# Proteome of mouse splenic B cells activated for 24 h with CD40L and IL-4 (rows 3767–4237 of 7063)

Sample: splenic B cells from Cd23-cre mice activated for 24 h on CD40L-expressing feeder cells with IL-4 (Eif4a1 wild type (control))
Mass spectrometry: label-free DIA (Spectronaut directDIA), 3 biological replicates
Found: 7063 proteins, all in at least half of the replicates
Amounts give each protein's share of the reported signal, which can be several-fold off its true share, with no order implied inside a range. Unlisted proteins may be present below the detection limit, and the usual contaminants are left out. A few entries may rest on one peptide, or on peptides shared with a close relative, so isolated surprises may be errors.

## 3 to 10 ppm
gene,description
Aar2,Protein AAR2 homolog
Aars2,"Alanine--tRNA ligase, mitochondrial"
Abcc1,Multidrug resistance-associated protein 1
Abcd3,ATP-binding cassette sub-family D member 3
Abhd12,Lysophosphatidylserine lipase ABHD12
Acbd6,Acyl-CoA-binding domain-containing protein 6
Acot8,Acyl-coenzyme A thioesterase 8
Acsf3,"Malonate--CoA ligase ACSF3, mitochondrial"
Actr10,Actin-related protein 10
Aen,Apoptosis-enhancing nuclease
Agpat1,1-acyl-sn-glycerol-3-phosphate acyltransferase alpha
Agpat3,1-acyl-sn-glycerol-3-phosphate acyltransferase gamma
Ak6,Adenylate kinase isoenzyme 6
Akap8l,A-kinase anchor protein 8-like
Akna,Microtubule organization protein AKNA
Alcam,CD166 antigen
Aldoc,Fructose-bisphosphate aldolase C
Alg8,"Dolichyl pyrophosphate Glc1Man9GlcNAc2 alpha-1,3-glucosyltransferase"
Amfr,E3 ubiquitin-protein ligase AMFR
Angel2,Protein angel homolog 2
Ankrd28,Serine/threonine-protein phosphatase 6 regulatory ankyrin repeat subunit A
Ap3s2,AP-3 complex subunit sigma-2
Apaf1,Apoptotic protease-activating factor 1
Apoo,MICOS complex subunit Mic26
Arap2,"Arf-GAP with Rho-GAP domain, ANK repeat and PH domain-containing protein 2"
Arfrp1,ADP-ribosylation factor-related protein 1
Arid4b,AT-rich interactive domain-containing protein 4B
Arl6ip6,ADP-ribosylation factor-like protein 6-interacting protein 6
Arrb2,Beta-arrestin-2
Arrdc1,Arrestin domain-containing protein 1
Arvcf,Splicing regulator ARVCF
Asap1,"Arf-GAP with SH3 domain, ANK repeat and PH domain-containing protein 1"
Atg16l1,Autophagy-related protein 16-1
Atp6ap2,Renin receptor
Atxn3,Ataxin-3
B4galt1,"Beta-1,4-galactosyltransferase 1"
Bckdha,"2-oxoisovalerate dehydrogenase subunit alpha, mitochondrial"
Bend3,BEN domain-containing protein 3
Birc2,Baculoviral IAP repeat-containing protein 2
Bloc1s2,Biogenesis of lysosome-related organelles complex 1 subunit 2
Bmp2k,BMP-2-inducible protein kinase
Bphl,Serine hydrolase BPHL
Brd1,Bromodomain-containing protein 1
Brd7,Bromodomain-containing protein 7
Brd8,Bromodomain-containing protein 8
Brox,BRO1 domain-containing protein BROX
Brpf1,Peregrin
Bsdc1,BSD domain-containing protein 1
Bub1b,Mitotic checkpoint serine/threonine-protein kinase BUB1 beta
Calhm2,Calcium homeostasis modulator protein 2
Cars2,"Probable cysteine--tRNA ligase, mitochondrial"
Casc3,Protein CASC3
Cbll1,E3 ubiquitin-protein ligase Hakai
Cbr4,3-oxoacyl-[acyl-carrier-protein] reductase
Ccdc51,Mitochondrial potassium channel
Ccdc97,Coiled-coil domain-containing protein 97
Ccna2,Cyclin-A2
Ccnl2,Cyclin-L2
Cd40lg,CD40 ligand
Cd72,B-cell differentiation antigen CD72
Cdan1,Codanin-1
Cdc45,Cell division control protein 45 homolog
Cdkal1,Threonylcarbamoyladenosine tRNA methylthiotransferase
Cep135,Centrosomal protein of 135 kDa
Cep192,Centrosomal protein 192
Cep350,Centrosome-associated protein 350
Chmp1b2,Charged multivesicular body protein 1B2
Ciao3,Cytosolic iron-sulfur assembly component 3
Cip2a,Protein CIP2A
Cit,Citron Rho-interacting kinase
Clptm1l,Lipid scramblase CLPTM1L
Cmah,Cytidine monophosphate-N-acetylneuraminic acid hydroxylase
Cmtm7,CKLF-like MARVEL transmembrane domain-containing protein 7
Cnot6l,CCR4-NOT transcription complex subunit 6-like
Cnot8,CCR4-NOT transcription complex subunit 8
Cnpy4,Protein canopy homolog 4
Coa3,"Cytochrome c oxidase assembly factor 3 homolog, mitochondrial"
Cog6,Conserved oligomeric Golgi complex subunit 6
Cog8,Conserved oligomeric Golgi complex subunit 8
Commd7,COMM domain-containing protein 7
Commd9,COMM domain-containing protein 9
Comtd1,Catechol O-methyltransferase domain-containing protein 1
Coq4,"Ubiquinone biosynthesis protein COQ4 homolog, mitochondrial"
Coq5,"2-methoxy-6-polyprenyl-1,4-benzoquinol methylase, mitochondrial"
Cox20,"Cytochrome c oxidase assembly protein COX20, mitochondrial"
Cox7a2l,"Cytochrome c oxidase subunit 7A2-like, mitochondrial"
Crocc,Rootletin
Ctsc,Dipeptidyl peptidase 1
Ctsd,Cathepsin D
Ctsh,Pro-cathepsin H
Cxxc1,CXXC-type zinc finger protein 1
Cyp4f3,Cytochrome P450 4F3
Daxx,Death domain-associated protein 6
Dcaf5,DDB1- and CUL4-associated factor 5
Dcakd,Dephospho-CoA kinase domain-containing protein
Dcxr,L-xylulose reductase
Derl2,Derlin-2
Derpc,Decreased expression in renal and prostate cancer protein
Dglucy,"D-glutamate cyclase, mitochondrial"
Dhx58,ATP-dependent RNA helicase DHX58
Diaph3,Protein diaphanous homolog 3
Dis3l,DIS3-like exonuclease 1
Dlg1,Disks large homolog 1
Dlgap5,Disks large-associated protein 5
Dmac1,Distal membrane-arm assembly complex protein 1
Dnajc10,DnaJ homolog subfamily C member 10
Dnajc17,DnaJ homolog subfamily C member 17
Dnajc19,Mitochondrial import inner membrane translocase subunit TIM14
Dnajc21,DnaJ homolog subfamily C member 21
Dnajc5,DnaJ homolog subfamily C member 5
Dph6,Diphthine--ammonia ligase
Dph7,Diphthine methyltransferase
Dpp4,Dipeptidyl peptidase 4
DSCC1,Sister chromatid cohesion protein DCC1
Dusp12,Dual specificity protein phosphatase 12
Dvl2,Segment polarity protein dishevelled homolog DVL-2
Dynll2,"Dynein light chain 2, cytoplasmic"
Eef1akmt4,EEF1A lysine methyltransferase 4
Efr3a,Protein EFR3 homolog A
Eif2ak2,"Interferon-induced, double-stranded RNA-activated protein kinase"
Elf2,ETS-related transcription factor Elf-2
Ell,RNA polymerase II elongation factor ELL
Elmo2,Engulfment and cell motility protein 2
Elp5,Elongator complex protein 5
Endog,"Endonuclease G, mitochondrial"
Epn1,Epsin-1
Ercc4,DNA repair endonuclease XPF
Etv6,Transcription factor ETV6
Ext2,Exostosin-2
Fbxl22,F-box and leucine-rich protein 22
Fbxl4,F-box/LRR-repeat protein 4
Fbxo38,F-box only protein 38
Fbxo4,F-box only protein 4
Fbxo7,F-box only protein 7
Fbxw11,F-box/WD repeat-containing protein 11
Fcf1,rRNA-processing protein FCF1 homolog
Fcho1,F-BAR domain only protein 1
Fgfr1op2,FGFR1 oncogene partner 2 homolog
Fhod1,FH1/FH2 domain-containing protein 1
Filip1l,Filamin A-interacting protein 1-like
Focad,Focadhesin
Gale,UDP-glucose 4-epimerase
Galnt7,N-acetylgalactosaminyltransferase 7
Gbp2,Guanylate-binding protein 2
Gcdh,"Glutaryl-CoA dehydrogenase, mitochondrial"
Gcfc2,Intron Large complex component GCFC2
Gfer,FAD-linked sulfhydryl oxidase ALR
Gga3,ADP-ribosylation factor-binding protein GGA3
Glul,Glutamine synthetase
Gm2a,Ganglioside GM2 activator
Gmeb1,Glucocorticoid modulatory element-binding protein 1
Gmeb2,Glucocorticoid modulatory element-binding protein 2
Gnb2,Guanine nucleotide-binding protein G(I)/G(S)/G(T) subunit beta-2
Gnpat,Dihydroxyacetone phosphate acyltransferase
Gnpda2,Glucosamine-6-phosphate deaminase 2
Gnpnat1,Glucosamine 6-phosphate N-acetyltransferase
Golga7,Golgin subfamily A member 7
Gon4l,GON-4-like protein
Gopc,Golgi-associated PDZ and coiled-coil motif-containing protein
Gosr1,Golgi SNAP receptor complex member 1
Gpaa1,GPI-anchor transamidase component GPAA1
Gpatch1,G patch domain-containing protein 1
Gpatch11,G patch domain-containing protein 11
Gsk3b,Glycogen synthase kinase-3 beta
Gsr,"Glutathione reductase, mitochondrial"
Gtf2a1,Transcription initiation factor IIA subunit 1
Gtf2h2,General transcription factor IIH subunit 2
Gtf2h3,General transcription factor IIH subunit 3
Gys1,"Glycogen [starch] synthase, muscle"
H2-T23,"H-2 class I histocompatibility antigen, D-37 alpha chain"
Hacl1,2-hydroxyacyl-CoA lyase 1
Hagh,"Hydroxyacylglutathione hydrolase, mitochondrial"
Haus4,HAUS augmin-like complex subunit 4
Hba,Hemoglobin subunit alpha
Hdac10,Polyamine deacetylase HDAC10
Hdac3,Histone deacetylase 3
Hdac6,Protein deacetylase HDAC6
Hectd3,E3 ubiquitin-protein ligase HECTD3
Hemk2,Methyltransferase HEMK2
Hexb,Beta-hexosaminidase subunit beta
Hgs,Hepatocyte growth factor-regulated tyrosine kinase substrate
Higd1a,"HIG1 domain family member 1A, mitochondrial"
Hmg20a,High mobility group protein 20A
Hook3,Protein Hook homolog 3
Hscb,Iron-sulfur cluster co-chaperone protein HscB
Hsf1,Heat shock factor protein 1
Htatip2,Protein HTATIP2
Ier3ip1,Immediate early response 3-interacting protein 1
Ifi30,Gamma-interferon-inducible lysosomal thiol reductase
Ighv1-18,Immunoglobulin heavy variable V1-18
Incenp,Inner centromere protein
Ino80,Chromatin-remodeling ATPase INO80
Ino80b,INO80 complex subunit B
Inpp5b,"Type II inositol 1,4,5-trisphosphate 5-phosphatase"
Inpp5f,Phosphatidylinositide phosphatase SAC2
Irak4,Interleukin-1 receptor-associated kinase 4
Irf9,Interferon regulatory factor 9
Iscu,Iron-sulfur cluster assembly enzyme ISCU
Isg20,Interferon-stimulated gene 20 kDa protein
Itpkb,Kinase
Kat6a,Histone acetyltransferase KAT6A
Kbtbd11,Kelch repeat and BTB domain-containing protein 11
Kdm5c,Lysine-specific demethylase 5C
Khdc4,KH homology domain-containing protein 4
Kif20a,Kinesin-like protein KIF20A
Kif22,Kinesin-like protein KIF22
Klc2,Kinesin light chain 2
Kmt2a,Histone-lysine N-methyltransferase 2A
Kmt2b,Histone-lysine N-methyltransferase 2B
L2hgdh,"L-2-hydroxyglutarate dehydrogenase, mitochondrial"
Lancl1,Glutathione S-transferase LANCL1
Lcmt2,tRNA wybutosine-synthesizing protein 4
Lemd2,LEM domain-containing protein 2
Lias,"Lipoyl synthase, mitochondrial"
Lin7c,Protein lin-7 homolog C
Lmf2,Lipase maturation factor 2
Lonp2,"Lon protease homolog 2, peroxisomal"
Lpp,Lipoma-preferred partner homolog
Lyrm4,LYR motif-containing protein 4
Lyst,Lysosomal-trafficking regulator
Madd,MAP kinase-activating death domain protein
Map2k7,Dual specificity mitogen-activated protein kinase kinase 7
Map3k5,Mitogen-activated protein kinase kinase kinase 5
Map7d1,MAP7 domain-containing protein 1
Mapk9,Mitogen-activated protein kinase 9
Mapkapk2,MAP kinase-activated protein kinase 2
Mapkapk3,MAP kinase-activated protein kinase 3
Mau2,MAU2 chromatid cohesion factor homolog
Mbd1,Methyl-CpG-binding domain protein 1
Mcat,"Malonyl-CoA-acyl carrier protein transacylase, mitochondrial"
Med16,Mediator of RNA polymerase II transcription subunit 16
Med24,Mediator of RNA polymerase II transcription subunit 24
Med4,Mediator of RNA polymerase II transcription subunit 4
Mfsd10,Major facilitator superfamily domain-containing protein 10
Mgat2,"Alpha-1,6-mannosyl-glycoprotein 2-beta-N-acetylglucosaminyltransferase"
Mob2,MOB kinase activator 2
Mpc1,Mitochondrial pyruvate carrier 1
Mrm3,"rRNA methyltransferase 3, mitochondrial"
Mrpl2,Large ribosomal subunit protein uL2m
Mrpl27,Large ribosomal subunit protein bL27m
Mrpl34,Large ribosomal subunit protein bL34m
Mrpl53,Large ribosomal subunit protein mL53
Mrpl55,Large ribosomal subunit protein mL55
Mrps17,Small ribosomal subunit protein uS17m
Mrps18b,Small ribosomal subunit protein mS40
Mrps25,Small ribosomal subunit protein mS25
Mtco1,Cytochrome c oxidase subunit 1
Mtf2,Metal-response element-binding transcription factor 2
Mthfs,5-formyltetrahydrofolate cyclo-ligase
Mtmr1,Phosphatidylinositol-3-phosphate phosphatase MTMR1
Mtnd5,NADH-ubiquinone oxidoreductase chain 5
N4bp2,NEDD4-binding protein 2
Naa16,"N-alpha-acetyltransferase 16, NatA auxiliary subunit"
Naa20,N-alpha-acetyltransferase 20
Nab2,NGFI-A-binding protein 2
Nadk,NAD kinase
Nadk2,"NAD kinase 2, mitochondrial"
Naglu,Alpha-N-acetylglucosaminidase
Ncapd3,Condensin-2 complex subunit D3
Ncapg2,Condensin-2 complex subunit G2
Ndufa11,NADH dehydrogenase [ubiquinone] 1 alpha subcomplex subunit 11
Ndufaf3,NADH dehydrogenase [ubiquinone] 1 alpha subcomplex assembly factor 3
Ndufaf4,NADH dehydrogenase [ubiquinone] 1 alpha subcomplex assembly factor 4
Ndufaf7,"Protein arginine methyltransferase NDUFAF7, mitochondrial"
Ndufs6,"NADH dehydrogenase [ubiquinone] iron-sulfur protein 6, mitochondrial"
Nfatc2,"Nuclear factor of activated T-cells, cytoplasmic 2"
Nfkbia,NF-kappa-B inhibitor alpha
Nfya,Nuclear transcription factor Y subunit alpha
Nfyb,Nuclear transcription factor Y subunit beta
Noa1,Nitric oxide-associated protein 1
Notch2,Neurogenic locus notch homolog protein 2
Nptn,Neuroplastin
Nr2c2,Nuclear receptor subfamily 2 group C member 2
Nr3c1,Glucocorticoid receptor
Nrbf2,Nuclear receptor-binding factor 2
Nsd1,"Histone-lysine N-methyltransferase, H3 lysine-36 specific"
Nsd2,Histone-lysine N-methyltransferase NSD2
Nsmce1,Non-structural maintenance of chromosomes element 1 homolog
Nsrp1,Nuclear speckle splicing regulatory protein 1
Ntan1,Protein N-terminal asparagine amidohydrolase
Ntpcr,Cancer-related nucleoside-triphosphatase homolog
Nucb2,Nucleobindin-2
Nudt12,NAD-capped RNA hydrolase NUDT12
Nusap1,Nucleolar and spindle-associated protein 1
Odf2,Outer dense fiber protein 2
Ogfod1,Prolyl 3-hydroxylase OGFOD1
Orc5,Origin recognition complex subunit 5
Orc6,Origin recognition complex subunit 6
Osbpl11,Oxysterol-binding protein-related protein 11
Osbpl9,Oxysterol-binding protein-related protein 9
Ostc,Oligosaccharyltransferase complex subunit OSTC
P01644,Ig kappa chain V-V region HP R16.7
P01843,Ig lambda-1 chain C region
Pak4,Serine/threonine-protein kinase PAK 4
Pank2,"Pantothenate kinase 2, mitochondrial"
Parl,"Presenilin-associated rhomboid-like protein, mitochondrial"
Pclaf,PCNA-associated factor
Pcyt1a,Choline-phosphate cytidylyltransferase A
Pdp2,"[Pyruvate dehydrogenase [acetyl-transferring]]-phosphatase 2, mitochondrial"
Pecr,Peroxisomal trans-2-enoyl-CoA reductase
Pef1,Peflin
Pelo,Protein pelota homolog
Pex19,Peroxisomal biogenesis factor 19
Pex5,Peroxisomal targeting signal 1 receptor
Pgm2l1,"Glucose 1,6-bisphosphate synthase"
Pias1,E3 SUMO-protein ligase PIAS1
Pigk,GPI-anchor transamidase
Pigu,GPI-anchor transamidase component PIGU
Pik3ca,"Phosphatidylinositol 4,5-bisphosphate 3-kinase catalytic subunit alpha isoform"
Pik3cd,"Phosphatidylinositol 4,5-bisphosphate 3-kinase catalytic subunit delta isoform"
Pip4k2c,Phosphatidylinositol 5-phosphate 4-kinase type-2 gamma
Pld4,5'-3' exonuclease PLD4
Plp2,Proteolipid protein 2
Pmf1,Polyamine-modulated factor 1
Pms2,Mismatch repair endonuclease PMS2
Pnisr,Arginine/serine-rich protein PNISR
Polr1d,DNA-directed RNA polymerases I and III subunit RPAC2
Polr3d,DNA-directed RNA polymerase III subunit RPC4
Polr3f,DNA-directed RNA polymerase III subunit RPC6
Pon2,Serum paraoxonase/arylesterase 2
Ppm1b,Protein phosphatase 1B
Ppp1r12c,Protein phosphatase 1 regulatory subunit 12C
Ppp1r9b,Neurabin-2
Prr14,Proline-rich protein 14
Ptges2,Prostaglandin E synthase 2
Ptgr1,Prostaglandin reductase 1
Ptms,Parathymosin
Ptprj,Receptor-type tyrosine-protein phosphatase eta
Pus3,tRNA pseudouridine(38/39) synthase
Pwwp3a,PWWP domain-containing DNA repair factor 3A
Q80WR5,UPF0688 protein C1orf174 homolog
Q8K039,Uncharacterized protein KIAA1143 homolog
Q8R3Y5,Uncharacterized protein C19orf47 homolog
Qrsl1,"Glutamyl-tRNA(Gln) amidotransferase subunit A, mitochondrial"
Ralgapb,Ral GTPase-activating protein subunit beta
Ramac,RNA guanine-N7 methyltransferase activating subunit
Rb1,Retinoblastoma-associated protein
Rbck1,RanBP-type and C3HC4-type zinc finger-containing protein 1
Rbmx2,"RNA-binding motif protein, X-linked 2"
Rdh12,Retinol dehydrogenase 12
Rdh14,Retinol dehydrogenase 14
Recql,ATP-dependent DNA helicase Q1
Reps1,RalBP1-associated Eps domain-containing protein 1
Retreg3,Reticulophagy regulator 3
Riok3,Serine/threonine-protein kinase RIO3
Rmc1,Regulator of MON1-CCZ1 complex
Rnf114,E3 ubiquitin-protein ligase RNF114
Rnf25,E3 ubiquitin-protein ligase RNF25
Rps6ka4,Ribosomal protein S6 kinase alpha-4
Rps6kb1,Ribosomal protein S6 kinase beta-1
Rptor,Regulatory-associated protein of mTOR
Rpusd4,"Pseudouridylate synthase RPUSD4, mitochondrial"
Rrn3,RNA polymerase I-specific transcription initiation factor RRN3
Rrp36,Ribosomal RNA processing protein 36 homolog
Rsrc1,Serine/Arginine-related protein 53
Rsrc2,Arginine/serine-rich coiled-coil protein 2
Rufy3,Protein RUFY3
S100a6,Protein S100-A6
Scnm1,Sodium channel modifier 1
Sdhd,"Succinate dehydrogenase [ubiquinone] cytochrome b small subunit, mitochondrial"
Secisbp2,Selenocysteine insertion sequence-binding protein 2
Secisbp2l,Selenocysteine insertion sequence-binding protein 2-like
Selenoo,"Protein adenylyltransferase SelO, mitochondrial"
Shoc2,Leucine-rich repeat protein SHOC-2
Sik3,Serine/threonine-protein kinase SIK3
Sin3b,Paired amphipathic helix protein Sin3b
Sirt1,NAD-dependent protein deacetylase sirtuin-1
Slbp,Histone RNA hairpin-binding protein
Slc1a7,Excitatory amino acid transporter 5
Slc25a13,"Electrogenic aspartate/glutamate antiporter SLC25A13, mitochondrial"
Slc25a19,Mitochondrial thiamine pyrophosphate carrier
Slc35b2,Adenosine 3'-phospho 5'-phosphosulfate transporter 1
Slc38a1,Sodium-coupled neutral amino acid symporter 1
Slc38a2,Sodium-coupled neutral amino acid symporter 2
Slc9a7,Sodium/hydrogen exchanger 7
Slmap,Sarcolemmal membrane-associated protein
Smad4,Mothers against decapentaplegic homolog 4
Smyd3,Histone-lysine N-methyltransferase SMYD3
Snapin,SNARE-associated protein Snapin
Snip1,Smad nuclear-interacting protein 1
Snx15,Sorting nexin-15
Sp3,Transcription factor Sp3
Spast,Spastin
Spdl1,Protein Spindly
Spin1,Spindlin-1
Stard5,StAR-related lipid transfer protein 5
Stk17b,Serine/threonine-protein kinase 17B
Stx18,Syntaxin-18
Stxbp3,Syntaxin-binding protein 3
Suds3,Sin3 histone deacetylase corepressor complex component SDS3
Suv39h1,Histone-lysine N-methyltransferase SUV39H1
Swi5,DNA repair protein SWI5 homolog
Tacc3,Transforming acidic coiled-coil-containing protein 3
Taf4,TATA-box-binding protein-associated factor 4
Taf7,Transcription initiation factor TFIID subunit 7
Tank,TRAF family member-associated NF-kappa-B activator
Tbc1d10b,TBC1 domain family member 10B
Tbc1d13,TBC1 domain family member 13
Tbc1d25,TBC1 domain family member 25
Tbp,TATA-box-binding protein
Tcf3,Transcription factor E2-alpha
Tfb1m,"Dimethyladenosine transferase 1, mitochondrial"
Thg1l,Probable tRNA(His) guanylyltransferase
Thumpd2,U6 snRNA (guanine-N(2))-methyltransferase THUMPD2
Thyn1,Thymocyte nuclear protein 1
Tigar,"Fructose-2,6-bisphosphatase TIGAR"
Timm10,Mitochondrial import inner membrane translocase subunit Tim10
Tlk2,Serine/threonine-protein kinase tousled-like 2
Tmed4,Transmembrane emp24 domain-containing protein 4
Tmem243,"Transmembrane protein 243, mitochondrial"
Tmem30a,Cell cycle control protein 50A
Tmem41b,Transmembrane protein 41B
Tmf1,TATA element modulatory factor
Tmub1,Transmembrane and ubiquitin-like domain-containing protein 1
Tnfsf13b,Tumor necrosis factor ligand superfamily member 13B
Tollip,Toll-interacting protein
Tox4,TOX high mobility group box family member 4
Tpp1,Tripeptidyl-peptidase 1
Trabd,TraB domain-containing protein
Trappc1,Trafficking protein particle complex subunit 1
Trim24,Transcription intermediary factor 1-alpha
Trim5,Tripartite motif-containing 5
Trmt11,tRNA (guanine(10)-N(2))-methyltransferase TRMT11
Trpv2,Transient receptor potential cation channel subfamily V member 2
Trub1,Pseudouridylate synthase TRUB1
Tsc2,Tuberin
Tsen54,tRNA-splicing endonuclease subunit Sen54
Tssc4,U5 small nuclear ribonucleoprotein TSSC4
Tti1,TELO2-interacting protein 1 homolog
Tubal3,Tubulin alpha chain-like 3
Tut7,Terminal uridylyltransferase 7
Txn2,"Thioredoxin, mitochondrial"
Ube2g1,Ubiquitin-conjugating enzyme E2 G1
Ube2q1,Ubiquitin-conjugating enzyme E2 Q1
Ube2s,Ubiquitin-conjugating enzyme E2 S
Ubl3,Ubiquitin-like protein 3
Ubp1,Upstream-binding protein 1
Ubxn6,UBX domain-containing protein 6
Uchl1,Ubiquitin carboxyl-terminal hydrolase isozyme L1
Ufsp2,Ufm1-specific protease 2
Unc119b,Protein unc-119 homolog B
Vav2,Guanine nucleotide exchange factor VAV2
Vav3,Guanine nucleotide exchange factor VAV3
Vps26c,Vacuolar protein sorting-associated protein 26C
Vps28,Vacuolar protein sorting-associated protein 28 homolog
Vps37b,Vacuolar protein sorting-associated protein 37B
Vps72,Vacuolar protein sorting-associated protein 72 homolog
Vti1a,Vesicle transport through interaction with t-SNAREs homolog 1A
Wac,WW domain-containing adapter protein with coiled-coil
Washc3,WASH complex subunit 3
Wdr11,WD repeat-containing protein 11
Wdr59,GATOR2 complex protein WDR59
Wdr81,WD repeat-containing protein 81
Wdr89,WD repeat-containing protein 89
Whr1,Winged helix repair factor 1
Wwp2,NEDD4-like E3 ubiquitin-protein ligase WWP2
Xiap,E3 ubiquitin-protein ligase XIAP
Xpnpep3,Xaa-Pro aminopeptidase 3
Xrcc4,DNA repair protein XRCC4
Xxylt1,Xyloside xylosyltransferase 1
Yeats4,YEATS domain-containing protein 4
Yif1b,Protein YIF1B
Yipf3,Protein YIPF3
Zbp1,Z-DNA-binding protein 1
Zc3h12d,Probable ribonuclease ZC3H12D
Zc3h7b,Zinc finger CCCH type-containing 7B
Zdhhc13,Palmitoyltransferase ZDHHC13
Zfp62,Zinc finger protein 62
Zgpat,Zinc finger CCCH-type with G patch domain-containing protein
Znf143,Zinc finger protein 143
Zng1,Zinc-regulated GTPase metalloprotein activator 1